**Cyclic nucleotide-binding domain-containing protein 2 (CNBD2), Homo sapiens**

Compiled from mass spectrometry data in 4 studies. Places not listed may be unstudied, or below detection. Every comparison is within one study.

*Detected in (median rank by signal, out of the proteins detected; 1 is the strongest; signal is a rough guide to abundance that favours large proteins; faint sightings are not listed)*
• sperm  #3100 of 6800 (2 studies, 3000 to 3300)

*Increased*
• day 60 vs day 5 of maturation, cTnC D65A mutant [human iPSC-derived cardiomyocytes]: 2.5-fold (n=3)

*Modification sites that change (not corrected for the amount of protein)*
• S97 phosphorylation (Q96M20): vvDD-IL2 vaccinia virus infection vs mock [human PANC-1 pancreatic carcinoma cells]: 1.5-fold lower (n=4)